# Proteins co-immunoprecipitated with p110alpha (PIK3CA) from human EFE184 endometrial cancer cells

p110alpha, encoded by PIK3CA, is the catalytic subunit of class IA phosphatidylinositol 3-kinase. It normally exists as a heterodimer with a p85-family regulatory subunit and generates PIP3 downstream of growth-factor receptors. PIK3CA is frequently altered in endometrial cancer. Here, lysates of the human endometrial cancer line EFE184 were immunoprecipitated with an anti-p110alpha antibody or with control IgG to find proteins that associate with p110alpha.

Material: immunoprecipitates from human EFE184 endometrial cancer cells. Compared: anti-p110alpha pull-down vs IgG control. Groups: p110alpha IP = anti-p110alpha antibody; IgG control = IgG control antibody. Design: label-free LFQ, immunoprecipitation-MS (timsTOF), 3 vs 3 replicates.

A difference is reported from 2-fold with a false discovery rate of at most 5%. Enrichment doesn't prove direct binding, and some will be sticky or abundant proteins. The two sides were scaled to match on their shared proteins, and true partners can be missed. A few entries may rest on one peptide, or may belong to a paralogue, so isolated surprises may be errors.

Of 445 proteins tested, 28 were enriched.

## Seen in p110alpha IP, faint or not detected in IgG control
symbol	protein_id	description	replicates_detected
PIK3CA	P42336	Phosphatidylinositol 4,5-bisphosphate 3-kinase catalytic subunit alpha isoform	3/3
PIK3R2	O00459	Phosphatidylinositol 3-kinase regulatory subunit beta	3/3
CEP170	Q5SW79	Centrosomal protein of 170 kDa	3/3
PIK3R1	P27986	Phosphatidylinositol 3-kinase regulatory subunit alpha	3/3
SMPD2	O60906	Sphingomyelin phosphodiesterase 2	3/3
PPIB	P23284	Peptidyl-prolyl cis-trans isomerase B	3/3
TALDO1	P37837	Transaldolase	3/3
MIOS	Q9NXC5	GATOR2 complex protein MIOS	3/3
SEH1L	Q96EE3	Nucleoporin SEH1	3/3
PGD	P52209	6-phosphogluconate dehydrogenase, decarboxylating	3/3
UBE2V1	Q13404	Ubiquitin-conjugating enzyme E2 variant 1	3/3
SNX6	Q9UNH7	Sorting nexin-6	3/3
DDOST	P39656	Dolichyl-diphosphooligosaccharide--protein glycosyltransferase 48 kDa subunit	3/3
ST13/ST13P4/ST13P5	P50502	Hsc70-interacting protein	3/3
WARS1	P23381	Tryptophan--tRNA ligase, cytoplasmic	3/3
NANS	Q9NR45	N-acetylneuraminate-9-phosphate synthase	3/3
BSG	P35613	Basigin	3/3
ACSL3	O95573	Fatty acid CoA ligase Acsl3	3/3
OTUB1	Q96FW1	Ubiquitin thioesterase OTUB1	3/3
ARCN1	P48444	Coatomer subunit delta	3/3
FKBP3	Q00688	Peptidyl-prolyl cis-trans isomerase FKBP3	3/3
NUDT5	Q9UKK9	ADP-sugar pyrophosphatase	3/3
ACOT7	O00154	Cytosolic acyl coenzyme A thioester hydrolase	3/3
ECHS1	P30084	Enoyl-CoA hydratase, mitochondrial	3/3
ERH	P84090	Enhancer of rudimentary homolog	3/3
SEC24C	P53992	Protein transport protein Sec24C	3/3
FAF2	Q96CS3	FAS-associated factor 2	3/3
FARSB	Q9NSD9	Phenylalanine--tRNA ligase beta subunit	3/3

The bait, PIK3CA, was recovered only with the specific antibody. So were the regulatory subunits PIK3R1 (p85alpha) and PIK3R2 (p85beta), which confirms that the native PI3K heterodimer was captured. Proteins seen only in the pull-down include the GATOR2 components MIOS and SEH1L, which act upstream of mTORC1, but such proteins may be indirect or nonspecific binders and need independent validation.